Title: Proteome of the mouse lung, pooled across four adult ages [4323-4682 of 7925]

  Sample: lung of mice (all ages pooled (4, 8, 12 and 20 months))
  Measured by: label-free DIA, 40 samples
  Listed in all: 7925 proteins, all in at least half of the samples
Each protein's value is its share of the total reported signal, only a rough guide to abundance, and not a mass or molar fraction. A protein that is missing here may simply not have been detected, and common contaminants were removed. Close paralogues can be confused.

symbol	description	share (ppm)	found_in
Wwc2	Protein WWC2	12	40/40
Mcm7	DNA replication licensing factor MCM7	12	40/40
Cdk14	Cyclin-dependent kinase 14	12	40/40
Mup1	Major urinary protein 1	12	21/40
G6pc3	Glucose-6-phosphatase 3	12	40/40
Iglc2	Ig lambda-2 chain C region	12	40/40
Ikbip	Inhibitor of nuclear factor kappa-B kinase-interacting protein	12	40/40
Igkv2-137	Immunoglobulin kappa chain variable 2-137	12	35/40
P01654	Ig kappa chain V-III region PC 2880/PC 1229	12	23/40
Tgoln1	Trans-Golgi network integral membrane protein 1	12	40/40
Dap3	Small ribosomal subunit protein mS29	12	40/40
Apobec2	C->U-editing enzyme APOBEC-2	12	40/40
Psmg1	Proteasome assembly chaperone 1	12	40/40
Coq6	Ubiquinone biosynthesis monooxygenase COQ6, mitochondrial	12	40/40
Heatr5b	HEAT repeat-containing protein 5B	12	40/40
Ap1s2	AP-1 complex subunit sigma-2	12	39/40
Fundc2	FUN14 domain-containing protein 2	12	39/40
Tanc1	Protein TANC1	12	40/40
Pi16	Peptidase inhibitor 16	12	33/40
Radil	Ras-associating and dilute domain-containing protein	12	40/40
Rgl2	Ral guanine nucleotide dissociation stimulator-like 2	12	40/40
Was	Actin nucleation-promoting factor WAS	12	40/40
Agr2	Anterior gradient protein 2 homolog	12	40/40
Rab11fip5	Rab11 family-interacting protein 5	12	40/40
Pals2	Protein PALS2	12	40/40
Cdk9	Cyclin-dependent kinase 9	12	40/40
Trmt2a	tRNA (uracil-5-)-methyltransferase homolog A	12	40/40
Ash2l	Set1/Ash2 histone methyltransferase complex subunit ASH2	12	40/40
Acbd5	Acyl-CoA-binding domain-containing protein 5	12	40/40
Anapc1	Anaphase-promoting complex subunit 1	12	40/40
Vti1a	Vesicle transport through interaction with t-SNAREs homolog 1A	12	38/40
Rgn	Regucalcin	12	40/40
Cetn2	Centrin-2	12	40/40
Fmr1	Fragile X messenger ribonucleoprotein 1	12	40/40
Rwdd1	RWD domain-containing protein 1	12	40/40
Cluh	Clustered mitochondria protein homolog	12	40/40
Chd2	Chromodomain-helicase-DNA-binding protein 2	12	40/40
Tapbpl	Tapasin-related protein	12	40/40
Vcpip1	Deubiquitinating protein VCPIP1	12	40/40
Cog6	Conserved oligomeric Golgi complex subunit 6	12	40/40
Polr2g	DNA-directed RNA polymerase II subunit RPB7	12	40/40
Filip1l	Filamin A-interacting protein 1-like	12	40/40
Usp19	Ubiquitin carboxyl-terminal hydrolase 19	12	40/40
Rab3gap1	Rab3 GTPase-activating protein catalytic subunit	12	40/40
Ighv6-3	Immunoglobulin heavy variable 6-3	12	32/40
Tbc1d22a	TBC1 domain family member 22A	12	40/40
Kng2	Kininogen 2	12	40/40
Mill2	MHC class I-like protein MILL2	12	40/40
Obscn	Obscurin	12	40/40
Dapk3	Death-associated protein kinase 3	12	40/40
Wdr41	WD repeat-containing protein 41	12	30/40
Exosc4	Exosome complex component RRP41	12	40/40
Cic	Protein capicua homolog	12	38/40
Lpl	Lipoprotein lipase	12	40/40
Mrps23	Small ribosomal subunit protein mS23	12	40/40
Ssu72	RNA polymerase II subunit A C-terminal domain phosphatase SSU72	12	40/40
Sphk2	Sphingosine kinase 2	12	40/40
Atxn2	Ataxin-2	12	40/40
Ttc7b	Tetratricopeptide repeat protein 7B	12	40/40
Alox5	Polyunsaturated fatty acid 5-lipoxygenase	12	40/40
Npr3	Atrial natriuretic peptide receptor 3	12	40/40
Irf2bp1	Interferon regulatory factor 2-binding protein 1	12	40/40
Ntmt1	N-terminal Xaa-Pro-Lys N-methyltransferase 1	12	40/40
Tusc3	Dolichyl-diphosphooligosaccharide--protein glycosyltransferase subunit TUSC3	12	40/40
Otc	Ornithine transcarbamylase, mitochondrial	12	28/40
Adar	Double-stranded RNA-specific adenosine deaminase	12	40/40
Insr	Insulin receptor	12	40/40
2900026A02Rik	RIKEN cDNA 2900026A02 gene	12	40/40
Wdr82	WD repeat-containing protein 82	12	40/40
Ndufaf3	NADH dehydrogenase [ubiquinone] 1 alpha subcomplex assembly factor 3	12	40/40
Phf1	PHD finger protein 1	12	40/40
Kpna2	Importin subunit alpha-1	12	40/40
Igf2bp2	Insulin-like growth factor 2 mRNA-binding protein 2	12	40/40
Dapk2	Death-associated protein kinase 2	12	40/40
Cdc16	Cell division cycle protein 16 homolog	12	40/40
Pros1	Vitamin K-dependent protein S	12	40/40
Scn5a	Sodium channel protein type 5 subunit alpha	12	33/40
Ptprb	Receptor-type tyrosine-protein phosphatase beta	12	40/40
Bcas2	Pre-mRNA-splicing factor SPF27	12	40/40
Ubr1	E3 ubiquitin-protein ligase UBR1	12	40/40
Wfs1	Wolframin	12	40/40
Ppil4	Peptidyl-prolyl cis-trans isomerase-like 4	12	39/40
Eif2b4	Translation initiation factor eIF2B subunit delta	12	40/40
Stab1	Stabilin-1	12	40/40
Vcan	Versican core protein	12	40/40
Cog1	Conserved oligomeric Golgi complex subunit 1	12	40/40
Bcr	Breakpoint cluster region protein	12	40/40
Igkv3-5	Immunoglobulin kappa chain variable 3-5	12	40/40
Svip	Small VCP/p97-interacting protein	12	39/40
Syf2	Pre-mRNA-splicing factor SYF2	12	40/40
Fgd4	FYVE, RhoGEF and PH domain-containing protein 4	12	37/40
Parp9	Protein mono-ADP-ribosyltransferase PARP9	12	40/40
Fbp1	Fructose-1,6-bisphosphatase 1	12	40/40
Dis3l2	DIS3-like exonuclease 2	12	40/40
Hscb	Iron-sulfur cluster co-chaperone protein HscB	12	40/40
Cd1d1	Antigen-presenting glycoprotein CD1d1	12	40/40
Bcas3	BCAS3 microtubule associated cell migration factor	12	40/40
Epb41l1	Band 4.1-like protein 1	11	40/40
Dlg3	Disks large homolog 3	11	40/40
Smndc1	Survival of motor neuron-related-splicing factor 30	11	40/40
Mrtfb	Myocardin-related transcription factor B	11	40/40
Slc16a1	Monocarboxylate transporter 1	11	40/40
Zc3h7a	Zinc finger CCCH type-containing 7 A	11	40/40
Dpp8	Dipeptidyl peptidase 8	11	40/40
Cln6	Ceroid-lipofuscinosis, neuronal 6	11	40/40
Dhfr	Dihydrofolate reductase	11	40/40
Polr2h	DNA-directed RNA polymerases I, II, and III subunit RPABC3	11	40/40
Fam234a	Protein FAM234A	11	40/40
Cox20	Cytochrome c oxidase assembly protein COX20, mitochondrial	11	40/40
Vps13a	Intermembrane lipid transfer protein VPS13A	11	40/40
Use1	Vesicle transport protein USE1	11	40/40
Gimap7	GTPase, IMAP family member 7	11	38/40
Dip2c	Dip2c protein	11	40/40
Arfgap1	ADP-ribosylation factor GTPase-activating protein 1	11	40/40
Ppp1r14b	Protein phosphatase 1 regulatory subunit 14B	11	40/40
Arb2a	Cotranscriptional regulator ARB2A	11	40/40
Agfg2	Arf-GAP domain and FG repeat-containing protein 2	11	40/40
Fcgrt	IgG receptor FcRn large subunit p51	11	40/40
Ccm2	Cerebral cavernous malformations protein 2 homolog	11	40/40
Plac8	Placenta-specific gene 8 protein	11	40/40
F13b	Coagulation factor XIII B chain	11	40/40
Tbc1d1	TBC1 domain family member 1	11	40/40
Efhc1	EF-hand domain-containing protein 1	11	40/40
Gtf2a2	Transcription initiation factor IIA subunit 2	11	39/40
Igkv9-120	Immunoglobulin kappa chain variable 9-120	11	40/40
Cacul1	CDK2-associated and cullin domain-containing protein 1	11	40/40
Kdelr1	ER lumen protein-retaining receptor 1	11	37/40
Igkv3-4	Immunoglobulin kappa variable 3-4	11	40/40
Pmvk	Phosphomevalonate kinase	11	40/40
Sumf2	Inactive C-alpha-formylglycine-generating enzyme 2	11	40/40
Elmo3	Engulfment and cell motility protein 3	11	40/40
Prkra	Interferon-inducible double-stranded RNA-dependent protein kinase activator A	11	40/40
Wdr7	WD repeat-containing protein 7	11	40/40
Dnaaf5	Dynein axonemal assembly factor 5	11	40/40
Dram2	DNA damage-regulated autophagy modulator protein 2	11	38/40
Fmnl2	Formin-like protein 2	11	40/40
Ppp2r5b	Serine/threonine-protein phosphatase 2A 56 kDa regulatory subunit beta isoform	11	40/40
Arg1	Arginase-1	11	40/40
Idua	Alpha-L-iduronidase	11	33/40
Cox7a2l	Cytochrome c oxidase subunit 7A2-like, mitochondrial	11	40/40
Nrf1	Nuclear respiratory factor 1	11	39/40
Smpdl3a	Cyclic GMP-AMP phosphodiesterase SMPDL3A	11	40/40
Tssc4	U5 small nuclear ribonucleoprotein TSSC4	11	40/40
Slc30a7	Zinc transporter 7	11	40/40
S1pr2	Sphingosine 1-phosphate receptor 2	11	40/40
Npr2	Atrial natriuretic peptide receptor 2	11	40/40
Bri3	Membrane protein BRI3	11	40/40
Rhbdf2	Inactive rhomboid protein 2	11	40/40
Ap3s2	AP-3 complex subunit sigma-2	11	40/40
Csnk1e	Casein kinase I isoform epsilon	11	40/40
Pdgfra	Platelet-derived growth factor receptor alpha	11	40/40
Uckl1	Uridine-cytidine kinase-like 1	11	40/40
Myo5c	Myosin VC	11	40/40
Tbc1d2b	TBC1 domain family member 2B	11	40/40
Ecscr	Endothelial cell-specific chemotaxis regulator	11	21/40
Pdcl	Phosducin-like protein	11	40/40
Mocs1	Molybdenum cofactor biosynthesis protein 1	11	40/40
Cth	Cystathionine gamma-lyase	11	40/40
Ccz1	Vacuolar fusion protein CCZ1 homolog	11	40/40
Herpud1	Homocysteine-responsive endoplasmic reticulum-resident ubiquitin-like domain member 1 protein	11	40/40
IntS13	Integrator complex subunit 13	11	40/40
Polr2l	DNA-directed RNA polymerases I, II, and III subunit RPABC5	11	40/40
Dmxl1	DmX-like protein 1	11	40/40
Papola	Poly(A) polymerase alpha	11	40/40
Dhcr24	Delta(24)-sterol reductase	11	40/40
Atp2a1	Sarcoplasmic/endoplasmic reticulum calcium ATPase 1	11	38/40
Tmem87a	Transmembrane protein 87A	11	40/40
Tjp3	Tight junction protein ZO-3	11	40/40
Arhgef11	Rho guanine nucleotide exchange factor (GEF) 11	11	40/40
Gabarapl2	Gamma-aminobutyric acid receptor-associated protein-like 2	11	36/40
Spata18	Mitochondria-eating protein	11	40/40
Lars2	Probable leucine--tRNA ligase, mitochondrial	11	40/40
Pwp1	Periodic tryptophan protein 1 homolog	11	40/40
mt-Co3	Cytochrome c oxidase subunit 3	11	40/40
Hspa1a	Heat shock 70 kDa protein 1A	11	39/40
Mrgbp	MRG/MORF4L-binding protein	11	40/40
Borcs5	BLOC-1-related complex subunit 5	11	40/40
Abcc4	ATP-binding cassette sub-family C member 4	11	40/40
Copz2	Coatomer subunit zeta-2	11	40/40
Hmox1	Heme oxygenase 1	11	40/40
Rpap3	RNA polymerase II-associated protein 3	11	40/40
Cwc22	Pre-mRNA-splicing factor CWC22 homolog	11	40/40
Pam	Peptidyl-glycine alpha-amidating monooxygenase	11	40/40
Elp2	Elongator complex protein 2	11	40/40
Mcf2l	Guanine nucleotide exchange factor DBS	11	40/40
Rbbp5	Retinoblastoma-binding protein 5	11	40/40
Vps8	Vacuolar protein sorting-associated protein 8 homolog	11	40/40
Gas6	Growth arrest-specific protein 6	11	40/40
Bpifa1	BPI fold-containing family A member 1	11	36/40
Brd4	Bromodomain-containing protein 4	11	40/40
Gna12	Guanine nucleotide-binding protein subunit alpha-12	11	40/40
St3gal6	Type 2 lactosamine alpha-2,3-sialyltransferase	11	40/40
Card19	Caspase recruitment domain-containing protein 19	11	40/40
Slc25a46	Mitochondrial outer membrane protein SLC25A46	11	40/40
Usp24	Ubiquitin carboxyl-terminal hydrolase 24	11	40/40
Cd2bp2	CD2 antigen cytoplasmic tail-binding protein 2	11	40/40
Dipk2a	Divergent protein kinase domain 2A	11	40/40
Dusp14	Dual specificity protein phosphatase 14	11	40/40
Fads3	Fatty acid desaturase 3	11	40/40
Nt5c3a	Cytosolic 5'-nucleotidase 3A	11	40/40
Gas7	Growth arrest-specific protein 7	11	40/40
Myo9b	Unconventional myosin-IXb	11	40/40
Nbea	Neurobeachin	11	40/40
Washc2	WASH complex subunit 2	11	40/40
Kcmf1	E3 ubiquitin-protein ligase KCMF1	11	40/40
Supv3l1	ATP-dependent RNA helicase SUPV3L1, mitochondrial	11	40/40
Abcf3	ATP-binding cassette sub-family F member 3	11	40/40
Golph3	Golgi phosphoprotein 3	11	40/40
Gpsm1	G-protein-signaling modulator 1	11	40/40
Wdr81	WD repeat-containing protein 81	11	40/40
Gzma	Granzyme A	11	40/40
Appl2	DCC-interacting protein 13-beta	11	40/40
Thoc2	THO complex subunit 2	11	40/40
Cpn1	Carboxypeptidase N catalytic chain	11	40/40
Arfgef1	Brefeldin A-inhibited guanine nucleotide-exchange protein 1	11	40/40
Tnfaip8	Tumor necrosis factor alpha-induced protein 8	11	40/40
Grap2	GRB2-related adaptor protein 2	11	40/40
Mrps2	Small ribosomal subunit protein uS2m	11	40/40
Ldlr	Low-density lipoprotein receptor	11	40/40
Nop2	28S rRNA (cytosine-C(5))-methyltransferase	11	40/40
Pfkfb4	6-phosphofructo-2-kinase/fructose-2,6-bisphosphatase 4	11	40/40
Pbrm1	Protein polybromo-1	11	40/40
Igfbp2	Insulin-like growth factor-binding protein 2	11	40/40
Lrp4	Low-density lipoprotein receptor-related protein 4	11	40/40
Nos3	Nitric oxide synthase 3	11	40/40
Decr2	Peroxisomal 2,4-dienoyl-CoA reductase [(3E)-enoyl-CoA-producing]	11	40/40
Frmd4a	FERM domain-containing protein 4A	11	40/40
Slirp	SRA stem-loop-interacting RNA-binding protein, mitochondrial	11	37/40
Ptprcap	Protein tyrosine phosphatase receptor type C-associated protein	11	40/40
Nudt16l1	Tudor-interacting repair regulator protein	11	40/40
Tvp23b	Golgi apparatus membrane protein TVP23 homolog B	11	40/40
Sbf2	Myotubularin-related protein 13	11	40/40
Tp53bp1	TP53-binding protein 1	11	40/40
Ppp1r10	Serine/threonine-protein phosphatase 1 regulatory subunit 10	11	40/40
Sft2d2	Vesicle transport protein SFT2B	11	39/40
Tgfbr2	TGF-beta receptor type-2	11	40/40
Setd3	Actin-histidine N-methyltransferase	11	40/40
Lage3	EKC/KEOPS complex subunit Lage3	11	39/40
Clptm1l	Lipid scramblase CLPTM1L	11	40/40
Lcp2	Lymphocyte cytosolic protein 2	11	40/40
Emc4	ER membrane protein complex subunit 4	11	40/40
Coq10a	Coenzyme Q10A	11	40/40
Zmiz1	Zinc finger MIZ domain-containing protein 1	11	31/40
Itprip	Inositol 1,4,5-trisphosphate receptor-interacting protein	11	40/40
Mrps22	Small ribosomal subunit protein mS22	11	40/40
Galc	Galactocerebrosidase	11	40/40
Magi1	Membrane-associated guanylate kinase, WW and PDZ domain-containing protein 1	11	40/40
Tnfsf10	Tumor necrosis factor ligand superfamily member 10	11	40/40
Ralgapa2	Ral GTPase-activating protein subunit alpha-2	11	40/40
Cd163	Scavenger receptor cysteine-rich type 1 protein M130	11	40/40
Aamp	Angio-associated migratory protein	11	40/40
Atrx	Transcriptional regulator ATRX	11	40/40
C8b	Complement component C8 beta chain	11	40/40
Chid1	Chitinase domain-containing protein 1	11	40/40
Osbpl1a	Oxysterol-binding protein-related protein 1	11	40/40
Mrps16	Small ribosomal subunit protein bS16m	11	40/40
Dcdc2b	Doublecortin domain-containing 2b	11	40/40
Rsph3a/Rsph3b	Radial spoke head protein 3 homolog A	11	40/40
Ltbp1	Latent-transforming growth factor beta-binding protein 1	11	40/40
Gid8	Glucose-induced degradation protein 8 homolog	11	40/40
Unc93b1	Protein unc-93 homolog B1	11	40/40
Akap10	A-kinase anchor protein 10, mitochondrial	11	40/40
Phlda3	Pleckstrin homology-like domain family A member 3	11	40/40
Ganc	Neutral alpha-glucosidase C	11	40/40
Nbas	Neuroblastoma-amplified sequence	11	40/40
Rbl2	Retinoblastoma-like protein 2	11	40/40
Spata13	Spermatogenesis-associated protein 13	11	32/40
Abcb10	ATP-binding cassette sub-family B member 10, mitochondrial	11	40/40
Steap4	Metalloreductase STEAP4	11	40/40
Txnl4a	Thioredoxin-like protein 4A	11	40/40
Shroom2	Protein Shroom2	11	40/40
Sec11c	Signal peptidase complex catalytic subunit SEC11C	11	31/40
Parp12	Protein mono-ADP-ribosyltransferase PARP12	11	40/40
Asap2	Arf-GAP with SH3 domain, ANK repeat and PH domain-containing protein 2	11	40/40
Fbp2	Fructose-1,6-bisphosphatase isozyme 2	10	40/40
Rabgef1	Rab5 GDP/GTP exchange factor	10	40/40
Cnnm3	Metal transporter CNNM3	10	40/40
Rabl2	Rab-like protein 2A	10	31/40
Stxbp5	Syntaxin-binding protein 5	10	40/40
Mdm1	Nuclear protein MDM1	10	40/40
Ighv5-16	Immunoglobulin heavy variable 5-16	10	40/40
Nrbp1	Nuclear receptor-binding protein	10	40/40
Dyrk1b	Dual specificity tyrosine-phosphorylation-regulated kinase 1B	10	40/40
Nipbl	Nipped-B-like protein	10	40/40
Xylb	Xylulose kinase	10	40/40
Pkp4	Plakophilin-4	10	40/40
Mios	GATOR2 complex protein MIOS	10	40/40
Zbtb20	Zinc finger and BTB domain-containing protein 20	10	40/40
Sphk1	Sphingosine kinase 1	10	40/40
Iqgap2	Ras GTPase-activating-like protein IQGAP2	10	40/40
Sestd1	SEC14 domain and spectrin repeat-containing protein 1	10	40/40
Commd1	COMM domain-containing protein 1	10	40/40
Eno2	Gamma-enolase	10	40/40
Mmrn1	Multimerin-1	10	40/40
Amfr	E3 ubiquitin-protein ligase AMFR	10	40/40
Arhgap24	Rho GTPase-activating protein 24	10	40/40
Dhrs3	Short-chain dehydrogenase/reductase 3	10	39/40
Hbs1l	HBS1-like protein	10	40/40
Cwc25	Pre-mRNA-splicing factor CWC25 homolog	10	37/40
Smpd4	Sphingomyelin phosphodiesterase 4	10	40/40
Ascc3	Activating signal cointegrator 1 complex subunit 3	10	40/40
Gipc1	PDZ domain-containing protein GIPC1	10	40/40
Sh2b1	SH2B adapter protein 1	10	40/40
Mrrf	Ribosome-recycling factor, mitochondrial	10	40/40
Mrpl40	Large ribosomal subunit protein mL40	10	39/40
Csgalnact2	Chondroitin sulfate N-acetylgalactosaminyltransferase 2	10	39/40
Hmbox1	Homeobox-containing protein 1	10	40/40
Cfp	Properdin	10	40/40
Syngr1	Synaptogyrin-1	10	39/40
Plgrkt	Plasminogen receptor (KT)	10	34/40
Spg7	Mitochondrial inner membrane m-AAA protease component paraplegin	10	40/40
Enpp3	Ectonucleotide pyrophosphatase/phosphodiesterase family member 3	10	40/40
Synrg	Synergin gamma	10	40/40
Mpv17	Mitochondrial inner membrane protein Mpv17	10	40/40
Fbxo30	F-box only protein 30	10	40/40
Nhlrc3	NHL repeat-containing protein 3	10	40/40
Klhl22	Kelch-like protein 22	10	40/40
Rnf20	E3 ubiquitin-protein ligase BRE1A	10	40/40
Cyp2e1	Cytochrome P450 2E1	10	37/40
Phospho1	Phosphoethanolamine/phosphocholine phosphatase	10	40/40
Igkv12-46	Immunoglobulin kappa variable 12-46	10	40/40
Phaf1	Phagosome assembly factor 1	10	40/40
Cetn1	Centrin-1	10	22/40
Serpinb8	Serpin B8	10	40/40
Mindy3	Ubiquitin carboxyl-terminal hydrolase MINDY-3	10	38/40
Ggct	Gamma-glutamylcyclotransferase	10	39/40
Eif2b2	Translation initiation factor eIF2B subunit beta	10	40/40
Tbk1	Serine/threonine-protein kinase TBK1	10	40/40
Snx7	Sorting nexin-7	10	40/40
Ints1	Integrator complex subunit 1	10	40/40
Pklr	Pyruvate kinase PKLR	10	35/40
Ptprj	Receptor-type tyrosine-protein phosphatase eta	10	40/40
Afap1	Actin filament-associated protein 1	10	40/40
Gpc6	Glypican-6	10	34/40
Q8C5K5	Uncharacterized protein CXorf38 homolog	10	40/40
Itgb4	Integrin beta-4	10	40/40
Trim12c	Tripartite motif-containing 12C	10	40/40
Vipas39	Spermatogenesis-defective protein 39 homolog	10	40/40
Osbpl11	Oxysterol-binding protein-related protein 11	10	40/40
Nup43	Nucleoporin Nup43	10	40/40
Actn3	Alpha-actinin-3	10	35/40
Ighv6-6	Immunoglobulin heavy variable 6-6	10	40/40
Sorl1	Sortilin-related receptor	10	40/40
Pold1	DNA polymerase delta catalytic subunit	10	40/40
Nelfa	Negative elongation factor A	10	40/40
Fgfr1op2	FGFR1 oncogene partner 2 homolog	10	40/40
Plxna4	Plexin-A4	10	40/40
Clcc1	Chloride channel CLIC-like protein 1	10	40/40
Fam171a1	Family with sequence similarity 171, member A1	10	40/40
Rtn4ip1	NAD(P)H oxidoreductase RTN4IP1, mitochondrial	10	40/40
Pelp1	Proline-, glutamic acid- and leucine-rich protein 1	10	40/40
Mrps24	Small ribosomal subunit protein uS3m	10	39/40
Tubgcp3	Gamma-tubulin complex component 3	10	40/40
Ndufa3	NADH dehydrogenase [ubiquinone] 1 alpha subcomplex subunit 3	10	40/40
Oard1	ADP-ribose glycohydrolase OARD1	10	40/40
Ammecr1	Nuclear protein AMMECR1	10	28/40
Lrrc40	Leucine-rich repeat-containing protein 40	10	40/40
Vwde	von Willebrand factor D and EGF domain-containing protein	10	40/40
Ggact	Gamma-glutamylaminecyclotransferase	10	40/40
Zc3h14	Zinc finger CCCH domain-containing protein 14	10	40/40